## TFC8 Transcription factor tau 60 kDa subunit, Saccharomyces cerevisiae

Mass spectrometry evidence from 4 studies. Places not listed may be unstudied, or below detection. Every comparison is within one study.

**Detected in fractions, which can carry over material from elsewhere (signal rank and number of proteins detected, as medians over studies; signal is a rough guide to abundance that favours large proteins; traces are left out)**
  cultured cells, chromatin  rank 760 of 4300 (2 studies, 730 to 780)

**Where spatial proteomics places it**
  nucleus  yeast cells

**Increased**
  wild-type Saccharomyces cerevisiae cells grown in SCD medium; tunicamycin (4 h) vs untreated, in rpn4 deletion cells: 1.8× (n=4)

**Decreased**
  chromatin fraction of alpha-factor G1-arrested Saccharomyces cerevisiae cells; Zeocin vs untreated, in wild-type cells: 2.4× (n=3)